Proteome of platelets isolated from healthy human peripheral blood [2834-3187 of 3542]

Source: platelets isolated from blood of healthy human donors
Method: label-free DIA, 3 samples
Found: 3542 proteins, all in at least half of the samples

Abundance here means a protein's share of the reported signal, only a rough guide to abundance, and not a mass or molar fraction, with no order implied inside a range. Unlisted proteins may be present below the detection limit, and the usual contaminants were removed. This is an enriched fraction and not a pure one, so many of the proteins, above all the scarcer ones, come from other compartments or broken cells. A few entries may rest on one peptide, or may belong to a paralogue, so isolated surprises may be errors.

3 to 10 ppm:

| gene | name |
| --- | --- |
| A8MVM7 | Putative uncharacterized protein ENSP00000382790 |
| ABCB10 | ATP-binding cassette sub-family B member 10, mitochondrial |
| ABCB7 | Iron-sulfur clusters transporter ABCB7, mitochondrial |
| ABCC3 | ATP-binding cassette sub-family C member 3 |
| ABCD1 | ATP-binding cassette sub-family D member 1 |
| ACAD9 | Complex I assembly factor ACAD9, mitochondrial |
| ACSF2 | Medium-chain acyl-CoA ligase ACSF2, mitochondrial |
| ACSL3 | Fatty acid CoA ligase Acsl3 |
| AGPAT1 | 1-acyl-sn-glycerol-3-phosphate acyltransferase alpha |
| AIDA | Axin interactor, dorsalization-associated protein |
| AKT3 | RAC-gamma serine/threonine-protein kinase |
| ANP32A | Acidic leucine-rich nuclear phosphoprotein 32 family member A |
| AP1S1 | AP-1 complex subunit sigma-1A |
| APOBEC3F | DNA dC->dU-editing enzyme APOBEC-3F |
| ARFRP1 | ADP-ribosylation factor-related protein 1 |
| ARG2 | Arginase-2, mitochondrial |
| ARHGAP5 | Rho GTPase-activating protein 5 |
| ARHGEF2 | Rho guanine nucleotide exchange factor 2 |
| ARIH1 | E3 ubiquitin-protein ligase ARIH1 |
| ASPSCR1 | Tether containing UBX domain for GLUT4 |
| ATAD1 | Outer mitochondrial transmembrane helix translocase |
| ATG16L1 | Autophagy-related protein 16-1 |
| ATG3 | Ubiquitin-like-conjugating enzyme ATG3 |
| ATG4A | Cysteine protease ATG4A |
| ATP11C | Phospholipid-transporting ATPase IG |
| ATP2B1 | Plasma membrane calcium-transporting ATPase 1 |
| ATP6V0A2 | V-type proton ATPase 116 kDa subunit a 2 |
| AUP1 | Lipid droplet-regulating VLDL assembly factor AUP1 |
| B4GALT7 | Beta-1,4-galactosyltransferase 7 |
| BCL2L13 | Bcl-2-like protein 13 |
| BORCS6 | BLOC-1-related complex subunit 6 |
| BORCS7 | BLOC-1-related complex subunit 7 |
| BRAF | Serine/threonine-protein kinase B-raf |
| BZW2 | eIF5-mimic protein 1 |
| C17orf75 | Protein Njmu-R1 |
| C1orf50 | Uncharacterized protein C1orf50 |
| C6orf120 | UPF0669 protein C6orf120 |
| C8G | Complement component C8 gamma chain |
| C8orf82 | UPF0598 protein C8orf82 |
| CALCOCO2 | Calcium-binding and coiled-coil domain-containing protein 2 |
| CARD9 | Caspase recruitment domain-containing protein 9 |
| CARS2 | Probable cysteine--tRNA ligase, mitochondrial |
| CASP2 | Caspase-2 |
| CASP4 | Caspase-4 |
| CASP7 | Caspase-7 |
| CCDC25 | Coiled-coil domain-containing protein 25 |
| CCDC88A | Girdin |
| CCDC91 | Coiled-coil domain-containing protein 91 |
| CCZ1B/CCZ1 | Vacuolar fusion protein CCZ1 homolog B |
| CD14 | Monocyte differentiation antigen CD14 |
| CD38 | ADP-ribosyl cyclase/cyclic ADP-ribose hydrolase 1 |
| CD40LG | CD40 ligand |
| CD44 | CD44 antigen |
| CDC16 | Cell division cycle protein 16 homolog |
| CDKN1A | Cyclin-dependent kinase inhibitor 1 |
| CEP170/CEP170P1 | Centrosomal protein of 170 kDa |
| CEP41 | Centrosomal protein of 41 kDa |
| CES1 | Liver carboxylesterase 1 |
| CETN2 | Centrin-2 |
| CHCHD4 | Mitochondrial intermembrane space import and assembly protein 40 |
| CHST12 | Carbohydrate sulfotransferase 12 |
| CIAPIN1 | Anamorsin |
| CISD1 | CDGSH iron-sulfur domain-containing protein 1 |
| CLEC3B | Tetranectin |
| CLN6 | Ceroid-lipofuscinosis neuronal protein 6 |
| CLYBL | Citramalyl-CoA lyase, mitochondrial |
| CNNM4 | Metal transporter CNNM4 |
| COASY | Bifunctional coenzyme A synthase |
| COG4 | Conserved oligomeric Golgi complex subunit 4 |
| COG8 | Conserved oligomeric Golgi complex subunit 8 |
| COPS7A | COP9 signalosome complex subunit 7a |
| COPS7B | COP9 signalosome complex subunit 7b |
| COX7C | Cytochrome c oxidase subunit 7C, mitochondrial |
| CPPED1 | Serine/threonine-protein phosphatase CPPED1 |
| CRBN | Protein cereblon |
| CTBS | Di-N-acetylchitobiase |
| CTIF | CBP80/20-dependent translation initiation factor |
| CUL4A | Cullin-4A |
| CUL5 | Cullin-5 |
| CYB5R4 | Cytochrome b5 reductase 4 |
| DAGLB | Diacylglycerol lipase-beta |
| DAP3 | Small ribosomal subunit protein mS29 |
| DAZAP1 | DAZ-associated protein 1 |
| DCAKD | Dephospho-CoA kinase domain-containing protein |
| DCP1A | mRNA-decapping enzyme 1A |
| DCTN5 | Dynactin subunit 5 |
| DCTN6 | Dynactin subunit 6 |
| DENND4C | DENN domain-containing protein 4C |
| DGKA | Diacylglycerol kinase alpha |
| DIS3L2 | DIS3-like exonuclease 2 |
| DLG3 | Disks large homolog 3 |
| DNAJC11 | DnaJ homolog subfamily C member 11 |
| DNAJC9 | DnaJ homolog subfamily C member 9 |
| DNMBP | Dynamin-binding protein |
| DRG2 | Developmentally-regulated GTP-binding protein 2 |
| EIF1B | Eukaryotic translation initiation factor 1b |
| EIF2B5 | Translation initiation factor eIF2B subunit epsilon |
| EIF3J | Eukaryotic translation initiation factor 3 subunit J |
| EIF4B | Eukaryotic translation initiation factor 4B |
| EMC3 | ER membrane protein complex subunit 3 |
| ENO3 | Beta-enolase |
| EPB42 | Protein 4.2 |
| EPDR1 | Mammalian ependymin-related protein 1 |
| EPHX1 | Epoxide hydrolase 1 |
| ERMP1 | Endoplasmic reticulum metallopeptidase 1 |
| ETFDH | Electron transfer flavoprotein-ubiquinone oxidoreductase, mitochondrial |
| EXOC8 | Exocyst complex component 8 |
| F11 | Coagulation factor XI |
| F9 | Coagulation factor IX |
| FASTKD5 | FAST kinase domain-containing protein 5, mitochondrial |
| FCSK | L-fucose kinase |
| FER | Tyrosine-protein kinase Fer |
| FGR | Tyrosine-protein kinase Fgr |
| FLNB | Filamin-B |
| FN3KRP | Ketosamine-3-kinase |
| FXR1 | RNA-binding protein FXR1 |
| GALM | Galactose mutarotase |
| GALNT2 | Polypeptide N-acetylgalactosaminyltransferase 2 |
| GALNT4 | Polypeptide N-acetylgalactosaminyltransferase 4 |
| GBF1 | Golgi-specific brefeldin A-resistance guanine nucleotide exchange factor 1 |
| GIPC3 | PDZ domain-containing protein GIPC3 |
| GLG1 | Golgi apparatus protein 1 |
| GMFB | Glia maturation factor beta |
| GNAI1 | Guanine nucleotide-binding protein G(i) subunit alpha-1 |
| GOPC | Golgi-associated PDZ and coiled-coil motif-containing protein |
| GORASP1 | Golgi reassembly-stacking protein 1 |
| GOSR1 | Golgi SNAP receptor complex member 1 |
| GPLD1 | Phosphatidylinositol-glycan-specific phospholipase D |
| GRPEL1 | GrpE protein homolog 1, mitochondrial |
| GSAP | Gamma-secretase-activating protein |
| GSTM1 | Glutathione S-transferase Mu 1 |
| GSTM5 | Glutathione S-transferase Mu 5 |
| GUK1 | Guanylate kinase |
| GXYLT1 | Glucoside xylosyltransferase 1 |
| HARS2 | Histidine--tRNA ligase, mitochondrial |
| HDGF | Hepatoma-derived growth factor |
| HDLBP | Vigilin |
| HEATR5B | HEAT repeat-containing protein 5B |
| HEBP1 | Heme-binding protein 1 |
| HMGB1 | High mobility group protein B1 |
| HOMER2 | Homer protein homolog 2 |
| HPS1 | BLOC-3 complex member HPS1 |
| HSBP1 | Heat shock factor-binding protein 1 |
| HYI | Putative hydroxypyruvate isomerase |
| IGBP1 | Immunoglobulin-binding protein 1 |
| IGHV2-70D | Immunoglobulin heavy variable 2-70D |
| IGHV3-38 | Probable non-functional immunoglobulin heavy variable 3-38 |
| IGHV5-10-1 | Immunoglobulin heavy variable 5-10-1 |
| IL18 | Interleukin-18 |
| ILVBL | 2-hydroxyacyl-CoA lyase 2 |
| IRAK1 | Interleukin-1 receptor-associated kinase 1 |
| ITIH3 | Inter-alpha-trypsin inhibitor heavy chain H3 |
| ITM2B | Integral membrane protein 2B |
| JAKMIP2 | Janus kinase and microtubule-interacting protein 2 |
| JPT1 | Jupiter microtubule associated homolog 1 |
| KIAA2013 | Uncharacterized protein KIAA2013 |
| KLKB1 | Plasma kallikrein |
| LAMTOR5 | Ragulator complex protein LAMTOR5 |
| LIMD2 | LIM domain-containing protein 2 |
| LPCAT1 | Lysophosphatidylcholine acyltransferase 1 |
| LPL | Lipoprotein lipase |
| LRCH1 | Leucine-rich repeat and calponin homology domain-containing protein 1 |
| LRCH3 | DISP complex protein LRCH3 |
| LSM4 | U6 snRNA-associated Sm-like protein LSm4 |
| LUM | Lumican |
| LY75 | Lymphocyte antigen 75 |
| LYST | Lysosomal-trafficking regulator |
| MAN2C1 | Alpha-mannosidase 2C1 |
| MAP2K4 | Dual specificity mitogen-activated protein kinase kinase 4 |
| MAP2K7 | Dual specificity mitogen-activated protein kinase kinase 7 |
| MARK3 | MAP/microtubule affinity-regulating kinase 3 |
| MAVS | Mitochondrial antiviral-signaling protein |
| MCEE | Methylmalonyl-CoA epimerase, mitochondrial |
| MCMDC2 | Minichromosome maintenance domain-containing protein 2 |
| MCTP2 | Multiple C2 and transmembrane domain-containing protein 2 |
| METAP2 | Methionine aminopeptidase 2 |
| MFGE8 | Lactadherin |
| MICAL3 | [F-actin]-monooxygenase MICAL3 |
| MICALL2 | MICAL-like protein 2 |
| MICOS13 | MICOS complex subunit MIC13 |
| MINDY2 | Ubiquitin carboxyl-terminal hydrolase MINDY-2 |
| MME | Neprilysin |
| MOB3C | MOB kinase activator 3C |
| MOGS | Mannosyl-oligosaccharide glucosidase |
| MRPL1 | Large ribosomal subunit protein uL1m |
| MRPL14 | Large ribosomal subunit protein uL14m |
| MRPL15 | Large ribosomal subunit protein uL15m |
| MRPL28 | Large ribosomal subunit protein bL28m |
| MRPL38 | Large ribosomal subunit protein mL38 |
| MRPL44 | Large ribosomal subunit protein mL44 |
| MRPL46 | Large ribosomal subunit protein mL46 |
| MRPL53 | Large ribosomal subunit protein mL53 |
| MRPS27 | Small ribosomal subunit protein mS27 |
| MRPS28 | Small ribosomal subunit protein bS1m |
| MRPS34 | Small ribosomal subunit protein mS34 |
| MST1 | Hepatocyte growth factor-like protein |
| MTDH | Protein LYRIC |
| MTHFD1L | Monofunctional C1-tetrahydrofolate synthase, mitochondrial |
| MTMR9 | Myotubularin-related protein 9 |
| MTURN | Maturin |
| MTX1 | Metaxin-1 |
| MYH10 | Myosin-10 |
| MZT2B/MZT2A | Mitotic-spindle organizing protein 2B |
| NAA50 | N-alpha-acetyltransferase 50 |
| NADK2 | NAD kinase 2, mitochondrial |
| NDUFA5 | NADH dehydrogenase [ubiquinone] 1 alpha subcomplex subunit 5 |
| NDUFC2 | NADH dehydrogenase [ubiquinone] 1 subunit C2 |
| NDUFV3 | NADH dehydrogenase [ubiquinone] flavoprotein 3, mitochondrial |
| NEDD4 | E3 ubiquitin-protein ligase NEDD4 |
| NEMF | Ribosome quality control complex subunit NEMF |
| NFS1 | Cysteine desulfurase |
| NME4 | Nucleoside diphosphate kinase, mitochondrial |
| NMI | N-myc-interactor |
| NPL | N-acetylneuraminate lyase |
| NUBP2 | Cytosolic Fe-S cluster assembly factor NUBP2 |
| NUDT1 | Oxidized purine nucleoside triphosphate hydrolase |
| NUDT16L1 | Tudor-interacting repair regulator protein |
| OCRL | Inositol polyphosphate 5-phosphatase OCRL |
| OPLAH | 5-oxoprolinase |
| OTUD4 | OTU domain-containing protein 4 |
| OTULIN | Ubiquitin thioesterase otulin |
| OVCA2 | Esterase OVCA2 |
| P0DOX3 | Immunoglobulin delta heavy chain |
| P2RY12 | P2Y purinoceptor 12 |
| PABPC4 | Polyadenylate-binding protein 4 |
| PAN2 | PAN2-PAN3 deadenylation complex catalytic subunit PAN2 |
| PATL1 | Protein PAT1 homolog 1 |
| PBLD | Phenazine biosynthesis-like domain-containing protein |
| PCNP | PEST proteolytic signal-containing nuclear protein |
| PCTP | Phosphatidylcholine transfer protein |
| PCYT1B | Choline-phosphate cytidylyltransferase B |
| PDE2A | cGMP-dependent 3',5'-cyclic phosphodiesterase |
| PDXDC1 | Pyridoxal-dependent decarboxylase domain-containing protein 1 |
| PDXP | Chronophin |
| PDZD8 | PDZ domain-containing protein 8 |
| PHGDH | D-3-phosphoglycerate dehydrogenase |
| PHYKPL | 5-phosphohydroxy-L-lysine phospho-lyase |
| PI4K2A | Phosphatidylinositol 4-kinase type 2-alpha |
| PI4KA | Phosphatidylinositol 4-kinase alpha |
| PIGN | GPI ethanolamine phosphate transferase 1 |
| PIK3C3 | Phosphatidylinositol 3-kinase catalytic subunit type 3 |
| PITPNM2 | Membrane-associated phosphatidylinositol transfer protein 2 |
| PLEKHO1 | Pleckstrin homology domain-containing family O member 1 |
| PLOD1 | Procollagen-lysine,2-oxoglutarate 5-dioxygenase 1 |
| PMPCB | Mitochondrial-processing peptidase subunit beta |
| POFUT1 | GDP-fucose protein O-fucosyltransferase 1 |
| PPFIA1 | Liprin-alpha-1 |
| PPP1R12C | Protein phosphatase 1 regulatory subunit 12C |
| PPP1R21 | Protein phosphatase 1 regulatory subunit 21 |
| PPP2R5C | Serine/threonine-protein phosphatase 2A 56 kDa regulatory subunit gamma isoform |
| PRAF2 | PRA1 family protein 2 |
| PRKD2 | Serine/threonine-protein kinase D2 |
| PRMT1 | Protein arginine N-methyltransferase 1 |
| PRNP | Major prion protein |
| PRPS1 | Ribose-phosphate pyrophosphokinase 1 |
| PRPSAP1 | Phosphoribosyl pyrophosphate synthase-associated protein 1 |
| PTCD3 | Small ribosomal subunit protein mS39 |
| PTP4A3 | Protein tyrosine phosphatase type IVA 3 |
| PUS1 | Pseudouridylate synthase 1 homolog |
| RAB2B | Ras-related protein Rab-2B |
| RABEP1 | Rab GTPase-binding effector protein 1 |
| RALGAPB | Ral GTPase-activating protein subunit beta |
| RANBP2 | E3 SUMO-protein ligase RanBP2 |
| RAP2C | Ras-related protein Rap-2c |
| REEP3 | Receptor expression-enhancing protein 3 |
| RETREG3 | Reticulophagy regulator 3 |
| RFTN1 | Raftlin |
| RIMOC1 | RAB7A-interacting MON1-CCZ1 complex subunit 1 |
| RINL | Ras and Rab interactor-like protein |
| RINT1 | RAD50-interacting protein 1 |
| RPA3 | Replication protein A 14 kDa subunit |
| RPL24 | Large ribosomal subunit protein eL24 |
| RPL4 | Large ribosomal subunit protein uL4 |
| RPS16 | Small ribosomal subunit protein uS9 |
| RPS3 | Small ribosomal subunit protein uS3 |
| RRAGC | Ras-related GTP-binding protein C |
| RUSF1 | RUS family member 1 |
| SCFD2 | Sec1 family domain-containing protein 2 |
| SCOC | Short coiled-coil protein |
| SDCBP | Syntenin-1 |
| SDF2 | Stromal cell-derived factor 2 |
| SEC16A | Protein transport protein Sec16A |
| SEC24A | Protein transport protein Sec24A |
| SEC24D | Protein transport protein Sec24D |
| SEC61A1/SEC61A2 | Protein transport protein Sec61 subunit alpha isoform 1 |
| SELENOF | Selenoprotein F |
| SELENOO | Protein adenylyltransferase SelO, mitochondrial |
| SEPSECS | O-phosphoseryl-tRNA(Sec) selenium transferase |
| SERINC3 | Serine incorporator 3 |
| SIDT1 | SID1 transmembrane family member 1 |
| SLAIN2 | SLAIN motif-containing protein 2 |
| SLC12A2 | Solute carrier family 12 member 2 |
| SLC25A1 | Tricarboxylate transport protein, mitochondrial |
| SLC25A12 | Electrogenic aspartate/glutamate antiporter SLC25A12, mitochondrial |
| SLC25A13 | Electrogenic aspartate/glutamate antiporter SLC25A13, mitochondrial |
| SNAPIN | SNARE-associated protein Snapin |
| SPART | Spartin |
| SPAST | Spastin |
| SPIRE1 | Protein spire homolog 1 |
| SPP2 | Secreted phosphoprotein 24 |
| SPR | Sepiapterin reductase |
| SPTLC2 | Serine palmitoyltransferase 2 |
| SSH3 | Protein phosphatase Slingshot homolog 3 |
| STUB1 | E3 ubiquitin-protein ligase CHIP |
| STX18 | Syntaxin-18 |
| SUMO3 | Small ubiquitin-related modifier 3 |
| TAB3 | TGF-beta-activated kinase 1 and MAP3K7-binding protein 3 |
| TARDBP | TAR DNA-binding protein 43 |
| TARS3 | Threonine--tRNA ligase 2, cytoplasmic |
| TBC1D5 | TBC1 domain family member 5 |
| TBK1 | Serine/threonine-protein kinase TBK1 |
| TCP11L1 | T-complex protein 11-like protein 1 |
| TECPR1 | Tectonin beta-propeller repeat-containing protein 1 |
| TFCP2 | Alpha-globin transcription factor CP2 |
| TIA1 | Cytotoxic granule associated RNA binding protein TIA1 |
| TIMM13 | Mitochondrial import inner membrane translocase subunit Tim13 |
| TMCC2 | Transmembrane and coiled-coil domains protein 2 |
| TMED3 | Transmembrane emp24 domain-containing protein 3 |
| TMEM102 | Transmembrane protein 102 |
| TMEM222 | Transmembrane protein 222 |
| TMEM87B | Transmembrane protein 87B |
| TNPO2 | Transportin-2 |
| TOR2A | Torsin-2A |
| TP53I3 | Quinone oxidoreductase PIG3 |
| TPRG1L | Tumor protein p63-regulated gene 1-like protein |
| TRAPPC6B | Trafficking protein particle complex subunit 6B |
| TRIP11 | Thyroid receptor-interacting protein 11 |
| TSC1 | Hamartin |
| TTC1 | Tetratricopeptide repeat protein 1 |
| TTC27 | Tetratricopeptide repeat protein 27 |
| TTC9C | Tetratricopeptide repeat protein 9C |
| TUT7 | Terminal uridylyltransferase 7 |
| TVP23B | Golgi apparatus membrane protein TVP23 homolog B |
| UAP1L1 | UDP-N-acetylhexosamine pyrophosphorylase-like protein 1 |
| UBAC1 | Ubiquitin-associated domain-containing protein 1 |
| UBAP2L | Ubiquitin-associated protein 2-like |
| UBE3B | Ubiquitin-protein ligase E3B |
| UBXN4 | UBX domain-containing protein 4 |
| UCKL1 | Uridine-cytidine kinase-like 1 |
| UXS1 | UDP-glucuronic acid decarboxylase 1 |
| VCPIP1 | Deubiquitinating protein VCPIP1 |
| VEGFC | Vascular endothelial growth factor C |
| VPS37B | Vacuolar protein sorting-associated protein 37B |
| VPS50 | Syndetin |
| WASF3 | Actin-binding protein WASF3 |
| WASHC2A/WASHC2C | WASH complex subunit 2A |
| WASHC3 | WASH complex subunit 3 |
| WASHC5 | WASH complex subunit 5 |
| WDFY2 | WD repeat and FYVE domain-containing protein 2 |
| WDR48 | WD repeat-containing protein 48 |
| WDR59 | GATOR2 complex protein WDR59 |
| YTHDC2 | 3'-5' RNA helicase YTHDC2 |
| ZFAND2B | AN1-type zinc finger protein 2B |
| ZW10 | Centromere/kinetochore protein zw10 homolog |